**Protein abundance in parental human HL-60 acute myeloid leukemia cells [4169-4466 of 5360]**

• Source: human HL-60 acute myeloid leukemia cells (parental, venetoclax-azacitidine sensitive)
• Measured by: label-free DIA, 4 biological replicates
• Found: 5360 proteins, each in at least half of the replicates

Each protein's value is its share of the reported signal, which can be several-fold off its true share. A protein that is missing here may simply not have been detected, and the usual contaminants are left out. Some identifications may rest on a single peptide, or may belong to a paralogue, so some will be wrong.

ELOVL5 (Very long chain fatty acid elongase 5): 4.3 ppm; VTI1A (Vesicle transport through interaction with t-SNAREs homolog 1A): 4.3 ppm; LRRFIP2 (Leucine-rich repeat flightless-interacting protein 2): 4.3 ppm; ATP5PD (ATP synthase peripheral stalk subunit d, mitochondrial): 4.3 ppm; PICALM (Phosphatidylinositol-binding clathrin assembly protein): 4.3 ppm; TRAPPC6B (Trafficking protein particle complex subunit 6B): 4.3 ppm; OTUD4 (OTU domain-containing protein 4): 4.3 ppm; RINT1 (RAD50-interacting protein 1): 4.3 ppm; KCMF1 (E3 ubiquitin-protein ligase KCMF1): 4.3 ppm; RTN4IP1 (NAD(P)H oxidoreductase RTN4IP1, mitochondrial): 4.3 ppm; IBTK (Inhibitor of Bruton tyrosine kinase): 4.3 ppm; YIF1B (Protein YIF1B): 4.3 ppm, found in 3 of 4; MRPL57 (Large ribosomal subunit protein mL63): 4.3 ppm; PTPN11 (Tyrosine-protein phosphatase non-receptor type 11): 4.3 ppm; ARHGEF18 (Rho guanine nucleotide exchange factor 18): 4.3 ppm; ELANE (Neutrophil elastase): 4.3 ppm, found in 3 of 4; RABGAP1 (Rab GTPase-activating protein 1): 4.3 ppm; TMLHE (Trimethyllysine dioxygenase, mitochondrial): 4.2 ppm, found in 3 of 4; TBCEL (Tubulin-specific chaperone cofactor E-like protein): 4.2 ppm; MGAT5 (Alpha-1,6-mannosylglycoprotein 6-beta-N-acetylglucosaminyltransferase A): 4.2 ppm; MARCKS (Myristoylated alanine-rich C-kinase substrate): 4.2 ppm; SRSF2 (Serine/arginine-rich splicing factor 2): 4.2 ppm; CSNK1D (Casein kinase I isoform delta): 4.2 ppm; TADA1 (Transcriptional adapter 1): 4.2 ppm; CRK (Adapter molecule crk): 4.2 ppm; SUPT20H (Transcription factor SPT20 homolog): 4.2 ppm, found in 3 of 4.
EMC3 (ER membrane protein complex subunit 3): 4.2 ppm; THEM6 (Protein THEM6): 4.2 ppm; NBDY (Negative regulator of P-body association): 4.2 ppm; EIF2AK4 (eIF-2-alpha kinase GCN2): 4.2 ppm; TMEM87A (Transmembrane protein 87A): 4.2 ppm; SOAT1 (Sterol O-acyltransferase 1): 4.2 ppm; DHDDS (Dehydrodolichyl diphosphate synthase complex subunit DHDDS): 4.2 ppm; CENPQ (Centromere protein Q): 4.2 ppm; DAXX (Death domain-associated protein 6): 4.2 ppm; PRTN3 (Myeloblastin): 4.2 ppm, found in 3 of 4; ATF1 (Cyclic AMP-dependent transcription factor ATF-1): 4.2 ppm; DCTN1 (Dynactin subunit 1): 4.2 ppm; FAM76B (Protein FAM76B): 4.2 ppm; APOBEC3G (DNA dC->dU-editing enzyme APOBEC-3G): 4.2 ppm; ZNF516 (Zinc finger protein 516): 4.2 ppm, found in 3 of 4; REEP4 (Receptor expression-enhancing protein 4): 4.2 ppm; MOSPD2 (Motile sperm domain-containing protein 2): 4.2 ppm; ANKLE2 (Ankyrin repeat and LEM domain-containing protein 2): 4.2 ppm; COMMD4 (COMM domain-containing protein 4): 4.2 ppm; GPATCH8 (G patch domain-containing protein 8): 4.2 ppm; RAB22A (Ras-related protein Rab-22A): 4.1 ppm; MON2 (Protein MON2 homolog): 4.1 ppm; HECA (Headcase protein homolog): 4.1 ppm; CBFB (Core-binding factor subunit beta): 4.1 ppm; MAD2L1BP (MAD2L1-binding protein): 4.1 ppm; VPS52 (Vacuolar protein sorting-associated protein 52 homolog): 4.1 ppm.
ADPGK (ADP-dependent glucokinase): 4.1 ppm; UPRT (Uracil phosphoribosyltransferase homolog): 4.1 ppm; TMEM38B (Trimeric intracellular cation channel type B): 4.1 ppm; OAS3 (2'-5'-oligoadenylate synthase 3): 4.1 ppm, found in 3 of 4; USP1 (Ubiquitin carboxyl-terminal hydrolase 1): 4.1 ppm; HMMR (Hyaluronan mediated motility receptor): 4.1 ppm; TYK2 (Non-receptor tyrosine-protein kinase TYK2): 4.1 ppm; LAP3 (Cytosol aminopeptidase): 4.1 ppm; PTBP3 (Polypyrimidine tract-binding protein 3): 4 ppm; WDR13 (WD repeat-containing protein 13): 4 ppm; MYL6B (Myosin light chain 6B): 4 ppm; SUN1 (SUN domain-containing protein 1): 4 ppm; PAXIP1 (PAX-interacting protein 1): 4 ppm, found in 3 of 4; CDCA3 (Cell division cycle-associated protein 3): 4 ppm; TRERF1 (Transcriptional-regulating factor 1): 4 ppm; ABCF3 (ATP-binding cassette sub-family F member 3): 4 ppm; RAB5B (Ras-related protein Rab-5B): 4 ppm; PPP1R2 (Protein phosphatase inhibitor 2): 4 ppm; PPP6C (Serine/threonine-protein phosphatase 6 catalytic subunit): 4 ppm; NAA10 (N-alpha-acetyltransferase 10): 3.9 ppm; TBC1D17 (TBC1 domain family member 17): 3.9 ppm; EPB41L1 (Band 4.1-like protein 1): 3.9 ppm; RBM41 (RNA-binding protein 41): 3.9 ppm; METAP2 (Methionine aminopeptidase 2): 3.9 ppm; RAB43 (Ras-related protein Rab-43): 3.9 ppm; MAN2A1 (Alpha-mannosidase 2): 3.9 ppm.
SETX (Probable helicase senataxin): 3.9 ppm; NDUFA11 (NADH dehydrogenase [ubiquinone] 1 alpha subcomplex subunit 11): 3.9 ppm; TNNC2 (Troponin C, skeletal muscle): 3.9 ppm; DMAC2L (ATP synthase subunit s, mitochondrial): 3.9 ppm; WDR54 (WD repeat-containing protein 54): 3.9 ppm; SHPRH (E3 ubiquitin-protein ligase SHPRH): 3.9 ppm; BABAM1 (BRISC and BRCA1-A complex member 1): 3.9 ppm; FAT3 (Protocadherin Fat 3): 3.9 ppm; UNC13D (Protein unc-13 homolog D): 3.9 ppm; SP110 (Sp110 nuclear body protein): 3.9 ppm; GINS2 (DNA replication complex GINS protein PSF2): 3.9 ppm; IMPDH1 (Inosine-5'-monophosphate dehydrogenase 1): 3.9 ppm; MTHFR (Methylenetetrahydrofolate reductase (NADPH)): 3.9 ppm; MAPK1IP1L (MAPK-interacting and spindle-stabilizing protein-like): 3.9 ppm; R3HDM1 (R3H domain-containing protein 1): 3.9 ppm; AP5M1 (AP-5 complex subunit mu-1): 3.9 ppm; ACSL5 (Long-chain-fatty-acid--CoA ligase 5): 3.9 ppm; ARID3B (AT-rich interactive domain-containing protein 3B): 3.9 ppm, found in 3 of 4; CASP6 (Caspase-6): 3.8 ppm; FAM107B (Protein FAM107B): 3.8 ppm; PIAS2 (E3 SUMO-protein ligase PIAS2): 3.8 ppm; TWSG1 (Twisted gastrulation protein homolog 1): 3.8 ppm; VPS37C (Vacuolar protein sorting-associated protein 37C): 3.8 ppm; MEX3A/MEX3C/MEX3B/… (RNA-binding protein MEX3A): 3.8 ppm; SLC39A14 (Metal cation symporter ZIP14): 3.8 ppm; EIF4G1 (Eukaryotic translation initiation factor 4 gamma 1): 3.8 ppm.
PSTPIP2 (Proline-serine-threonine phosphatase-interacting protein 2): 3.8 ppm, found in 3 of 4; TUBGCP5 (Gamma-tubulin complex component 5): 3.8 ppm; PPP6R2 (Serine/threonine-protein phosphatase 6 regulatory subunit 2): 3.8 ppm; MLC1 (Membrane protein MLC1): 3.8 ppm; ZFP36L2 (mRNA decay activator protein ZFP36L2): 3.8 ppm; ACTR6 (Actin-related protein 6): 3.8 ppm; ZWILCH (Protein zwilch homolog): 3.8 ppm; ELP5 (Elongator complex protein 5): 3.8 ppm; ATP13A3 (Polyamine-transporting ATPase 13A3): 3.8 ppm; FMNL1 (Formin-like protein 1): 3.7 ppm; NMNAT1 (Nicotinamide/nicotinic acid mononucleotide adenylyltransferase 1): 3.7 ppm; TAB2 (TGF-beta-activated kinase 1 and MAP3K7-binding protein 2): 3.7 ppm; FANCD2 (Fanconi anemia group D2 protein): 3.7 ppm; COG5 (Conserved oligomeric Golgi complex subunit 5): 3.7 ppm; SRGAP2 (SLIT-ROBO Rho GTPase-activating protein 2): 3.7 ppm; AP4S1 (AP-4 complex subunit sigma-1): 3.7 ppm; TMEM41A (Transmembrane protein 41A): 3.7 ppm; TXLNB (Beta-taxilin): 3.7 ppm; FUT4 (Alpha-(1,3)-fucosyltransferase 4): 3.7 ppm; C1GALT1 (Glycoprotein-N-acetylgalactosamine 3-beta-galactosyltransferase 1): 3.7 ppm, found in 3 of 4; ZBTB33 (Transcriptional regulator Kaiso): 3.7 ppm; THEMIS2 (Protein THEMIS2): 3.6 ppm, found in 3 of 4; ADAM17 (Disintegrin and metalloproteinase domain-containing protein 17): 3.6 ppm; RASA2 (Ras GTPase-activating protein 2): 3.6 ppm; WDR91 (WD repeat-containing protein 91): 3.6 ppm; SPIN4 (Spindlin-4): 3.6 ppm.
CARD9 (Caspase recruitment domain-containing protein 9): 3.6 ppm; STAU2 (Double-stranded RNA-binding protein Staufen homolog 2): 3.6 ppm; B3GALT6 (Beta-1,3-galactosyltransferase 6): 3.6 ppm; PIBF1 (Progesterone-induced-blocking factor 1): 3.6 ppm; ZNF146 (Zinc finger protein OZF): 3.6 ppm; ICE2 (Little elongation complex subunit 2): 3.6 ppm; GLIPR2 (Golgi-associated plant pathogenesis-related protein 1): 3.6 ppm; RBFA (Putative ribosome-binding factor A, mitochondrial): 3.6 ppm; IL1RAPL2 (X-linked interleukin-1 receptor accessory protein-like 2): 3.5 ppm; CYBRD1 (Plasma membrane ascorbate-dependent reductase CYBRD1): 3.5 ppm; POU2F1 (POU domain, class 2, transcription factor 1): 3.5 ppm; GPX3 (Glutathione peroxidase 3): 3.5 ppm; CST3 (Cystatin-C): 3.5 ppm, found in 2 of 4; AHCYL2 (Adenosylhomocysteinase 3): 3.5 ppm; IDH3G (Isocitrate dehydrogenase [NAD] subunit gamma, mitochondrial): 3.5 ppm; USE1 (Vesicle transport protein USE1): 3.5 ppm; LRRC20 (Leucine-rich repeat-containing protein 20): 3.5 ppm; GAK (Cyclin-G-associated kinase): 3.5 ppm; RANBP10 (Ran-binding protein 10): 3.5 ppm; ATP11C (Phospholipid-transporting ATPase IG): 3.5 ppm; ARHGAP26 (Rho GTPase-activating protein 26): 3.5 ppm; PMS2 (Mismatch repair endonuclease PMS2): 3.5 ppm; CDK13 (Cyclin-dependent kinase 13): 3.5 ppm; MTF2 (Metal-response element-binding transcription factor 2): 3.5 ppm; IFT25 (Intraflagellar transport protein 25 homolog): 3.5 ppm; UTP23 (rRNA-processing protein UTP23 homolog): 3.5 ppm.
MAPKAPK2 (MAP kinase-activated protein kinase 2): 3.5 ppm; CRYZL1 (Quinone oxidoreductase-like protein 1): 3.5 ppm; NUCKS1 (Nuclear ubiquitous casein and cyclin-dependent kinase substrate 1): 3.5 ppm; NUSAP1 (Nucleolar and spindle-associated protein 1): 3.5 ppm; HIRA (Protein HIRA): 3.5 ppm; FDX2 (Ferredoxin-2, mitochondrial): 3.5 ppm; SEC31A (Protein transport protein Sec31A): 3.4 ppm; ZMYM4 (Zinc finger MYM-type protein 4): 3.4 ppm; EPHX1 (Epoxide hydrolase 1): 3.4 ppm; TAF5L (TAF5-like RNA polymerase II p300/CBP-associated factor-associated factor 65 kDa subunit 5L): 3.4 ppm; HDAC10 (Polyamine deacetylase HDAC10): 3.4 ppm; RCC1L (RCC1-like G exchanging factor-like protein): 3.4 ppm; SIVA1 (Apoptosis regulatory protein Siva): 3.4 ppm; SLC39A7 (Zinc transporter SLC39A7): 3.4 ppm; NAA16 (N-alpha-acetyltransferase 16, NatA auxiliary subunit): 3.4 ppm; KIF21B (Kinesin-like protein KIF21B): 3.4 ppm; NADK (NAD kinase): 3.4 ppm; MED8 (Mediator of RNA polymerase II transcription subunit 8): 3.4 ppm; CWC27 (Spliceosome-associated protein CWC27 homolog): 3.4 ppm; SAPCD2 (Suppressor APC domain-containing protein 2): 3.4 ppm; CEP43 (Centrosomal protein 43): 3.4 ppm, found in 2 of 4; RBCK1 (RanBP-type and C3HC4-type zinc finger-containing protein 1): 3.4 ppm; AP4M1 (AP-4 complex subunit mu-1): 3.4 ppm; WDR41 (WD repeat-containing protein 41): 3.4 ppm; PIP4K2A (Phosphatidylinositol 5-phosphate 4-kinase type-2 alpha): 3.4 ppm; ANKRD54 (Ankyrin repeat domain-containing protein 54): 3.4 ppm.
GORASP2 (Golgi reassembly-stacking protein 2): 3.4 ppm; ESRRA (Steroid hormone receptor ERR1): 3.4 ppm; RUNX3 (Runt-related transcription factor 3): 3.4 ppm; HERVK_113 (Endogenous retrovirus group K member 113 Pol protein): 3.4 ppm; CHAT (Choline O-acetyltransferase): 3.4 ppm, found in 3 of 4; PJA2 (E3 ubiquitin-protein ligase Praja-2): 3.4 ppm; DUS2 (tRNA-dihydrouridine(20) synthase [NAD(P)+]-like): 3.3 ppm; MED21 (Mediator of RNA polymerase II transcription subunit 21): 3.3 ppm; IGF2BP2 (Insulin-like growth factor 2 mRNA-binding protein 2): 3.3 ppm, found in 3 of 4; KLC4 (Kinesin light chain 4): 3.3 ppm; SAMSN1 (SAM domain-containing protein SAMSN-1): 3.3 ppm; LRRC41 (Leucine-rich repeat-containing protein 41): 3.3 ppm; TUT4 (Terminal uridylyltransferase 4): 3.3 ppm; C2orf49 (Ashwin): 3.3 ppm; STAM (Signal transducing adapter molecule 1): 3.3 ppm; VPS45 (Vacuolar protein sorting-associated protein 45): 3.3 ppm; POTEF (POTE ankyrin domain family member F): 3.3 ppm; DCAF8 (DDB1- and CUL4-associated factor 8): 3.3 ppm; OSGEPL1 (tRNA N6-adenosine threonylcarbamoyltransferase, mitochondrial): 3.3 ppm; RPL26L1 (Ribosomal protein uL24-like): 3.3 ppm; SEC61A1 (Protein transport protein Sec61 subunit alpha isoform 1): 3.3 ppm, found in 3 of 4; STAU1 (Double-stranded RNA-binding protein Staufen homolog 1): 3.3 ppm, found in 3 of 4; CHSY1 (Chondroitin sulfate synthase 1): 3.3 ppm; GAMT (Guanidinoacetate N-methyltransferase): 3.2 ppm, found in 3 of 4; KDM5C (Lysine-specific demethylase 5C): 3.2 ppm; ANTXR2 (Anthrax toxin receptor 2): 3.2 ppm.
PIGG (GPI ethanolamine phosphate transferase 2, catalytic subunit): 3.2 ppm; STAMBPL1 (AMSH-like protease): 3.2 ppm; MAN2B2 (Epididymis-specific alpha-mannosidase): 3.2 ppm, found in 3 of 4; SP1 (Transcription factor Sp1): 3.2 ppm; BAG4 (BAG family molecular chaperone regulator 4): 3.2 ppm; DOCK7 (Dedicator of cytokinesis protein 7): 3.2 ppm; SEC13 (Protein SEC13 homolog): 3.2 ppm; LAT2 (Linker for activation of T-cells family member 2): 3.2 ppm; SERPINE2 (Glia-derived nexin): 3.2 ppm; CHCHD4 (Mitochondrial intermembrane space import and assembly protein 40): 3.2 ppm; RAB3D (Ras-related protein Rab-3D): 3.2 ppm; PGM3 (Phosphoacetylglucosamine mutase): 3.2 ppm; PTPN18 (Tyrosine-protein phosphatase non-receptor type 18): 3.2 ppm; EML4 (Echinoderm microtubule-associated protein-like 4): 3.2 ppm; NEK5 (Serine/threonine-protein kinase Nek5): 3.2 ppm; ALG3 (Dol-P-Man:Man(5)GlcNAc(2)-PP-Dol alpha-1,3-mannosyltransferase): 3.2 ppm; PPIG (Peptidyl-prolyl cis-trans isomerase G): 3.2 ppm; MAP4K2 (Mitogen-activated protein kinase kinase kinase kinase 2): 3.1 ppm; SLC2A3 (Solute carrier family 2, facilitated glucose transporter member 3): 3.1 ppm; RRAGA (Ras-related GTP-binding protein A): 3.1 ppm; XPO6 (Exportin-6): 3.1 ppm; SEPTIN8 (Septin-8): 3.1 ppm; USP13 (Ubiquitin carboxyl-terminal hydrolase 13): 3.1 ppm; MAP2K3 (Dual specificity mitogen-activated protein kinase kinase 3): 3.1 ppm; MGA (MAX gene-associated protein): 3.1 ppm; TRIT1 (tRNA dimethylallyltransferase): 3.1 ppm.
AKAP17A (A-kinase anchor protein 17A): 3.1 ppm; CCDC50 (Coiled-coil domain-containing protein 50): 3.1 ppm; TXNL4B (Thioredoxin-like protein 4B): 3.1 ppm; RFLNB (Refilin-B): 3.1 ppm; SCAF4 (SR-related and CTD-associated factor 4): 3.1 ppm; MAN2B1 (Lysosomal alpha-mannosidase): 3.1 ppm; NCKIPSD (NCK-interacting protein with SH3 domain): 3.1 ppm; DMAC2 (Distal membrane-arm assembly complex protein 2): 3.1 ppm; EMC9 (ER membrane protein complex subunit 9): 3.1 ppm; PCYT2 (Ethanolamine-phosphate cytidylyltransferase): 3.1 ppm; ABHD17B (Alpha/beta hydrolase domain-containing protein 17B): 3.1 ppm; CCDC66 (Coiled-coil domain-containing protein 66): 3.1 ppm; PCGF6 (Polycomb group RING finger protein 6): 3.1 ppm; CLYBL (Citramalyl-CoA lyase, mitochondrial): 3.1 ppm; AIRIM (AFG2-interacting ribosome maturation factor): 3 ppm; TMEM179B (Transmembrane protein 179B): 3 ppm; WDFY4 (WD repeat- and FYVE domain-containing protein 4): 3 ppm; TAF6 (Transcription initiation factor TFIID subunit 6): 3 ppm; GTF3C1 (General transcription factor 3C polypeptide 1): 3 ppm; EIF2B4 (Translation initiation factor eIF2B subunit delta): 3 ppm; TUBB6 (Tubulin beta-6 chain): 3 ppm; PRKACA (cAMP-dependent protein kinase catalytic subunit alpha): 3 ppm; SMIM12 (Small integral membrane protein 12): 3 ppm; EMC8 (ER membrane protein complex subunit 8): 3 ppm; FUCA1 (Tissue alpha-L-fucosidase): 3 ppm, found in 3 of 4; ODF2 (Outer dense fiber protein 2): 3 ppm.
ITM2C (Integral membrane protein 2C): 3 ppm; PUM2 (Pumilio homolog 2): 3 ppm; ZCCHC10 (Zinc finger CCHC domain-containing protein 10): 3 ppm; NRDC (Nardilysin): 3 ppm, found in 3 of 4; VPS53 (Vacuolar protein sorting-associated protein 53 homolog): 3 ppm; MALSU1 (Mitochondrial assembly of ribosomal large subunit protein 1): 3 ppm; MTMR3 (Phosphatidylinositol-3,5-bisphosphate 3-phosphatase MTMR3): 3 ppm; PASK (PAS domain-containing serine/threonine-protein kinase): 3 ppm; MPV17L2 (Mpv17-like protein 2): 3 ppm; GPR180 (Integral membrane protein GPR180): 3 ppm; BCAT2 (Branched-chain-amino-acid aminotransferase, mitochondrial): 3 ppm; MICU2 (Calcium uptake protein 2, mitochondrial): 3 ppm; GTF3C2 (General transcription factor 3C polypeptide 2): 2.9 ppm; CDK10 (Cyclin-dependent kinase 10): 2.9 ppm; ASCC1 (Activating signal cointegrator 1 complex subunit 1): 2.9 ppm; EIF2AK2 (Interferon-induced, double-stranded RNA-activated protein kinase): 2.9 ppm; SFXN4 (Sideroflexin-4): 2.9 ppm; CDKL5 (Cyclin-dependent kinase-like 5): 2.9 ppm; UQCR10 (Cytochrome b-c1 complex subunit 9): 2.9 ppm; C15orf39 (Uncharacterized protein C15orf39): 2.9 ppm; AGO3 (Protein argonaute-3): 2.9 ppm; CDK5RAP2 (CDK5 regulatory subunit-associated protein 2): 2.9 ppm; TTF1 (Transcription termination factor 1): 2.9 ppm; MCTS1 (Malignant T-cell-amplified sequence 1): 2.9 ppm; HOMER3 (Homer protein homolog 3): 2.9 ppm; MT-CO3 (Cytochrome c oxidase subunit 3): 2.9 ppm.
TDRD7 (Tudor domain-containing protein 7): 2.9 ppm; RTN4 (Reticulon-4): 2.9 ppm; UBXN1 (UBX domain-containing protein 1): 2.9 ppm; INPP5B (Type II inositol 1,4,5-trisphosphate 5-phosphatase): 2.9 ppm; ZDHHC3 (Palmitoyltransferase ZDHHC3): 2.9 ppm; FHL1 (Four and a half LIM domains protein 1): 2.9 ppm, found in 2 of 4; STX4 (Syntaxin-4): 2.8 ppm; COX11 (Cytochrome c oxidase assembly protein COX11, mitochondrial): 2.8 ppm; ITPR3 (Inositol 1,4,5-trisphosphate-gated calcium channel ITPR3): 2.8 ppm; DENND11 (DENN domain-containing protein 11): 2.8 ppm; TRIM38 (E3 ubiquitin-protein ligase TRIM38): 2.8 ppm; KAT8 (Histone acetyltransferase KAT8): 2.8 ppm.